Clostridioides difficile PTS system, glucose-like IIA component (CD630_31030)

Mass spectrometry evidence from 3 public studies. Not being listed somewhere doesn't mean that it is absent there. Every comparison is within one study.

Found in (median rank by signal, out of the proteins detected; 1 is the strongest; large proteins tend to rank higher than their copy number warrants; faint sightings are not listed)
• cultured cells | no. 370 of 1600 (3 studies, 360 to 1000)
• cultured cells (Clostridioides difficile with Agathobacter rectalis) | no. 600 of 1700 (1 study)

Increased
• co-culture with Agathobacter rectalis vs mono-culture, in Clostridioides difficile 630 grown anaerobically in mGAM medium: 2.1-fold (n=4)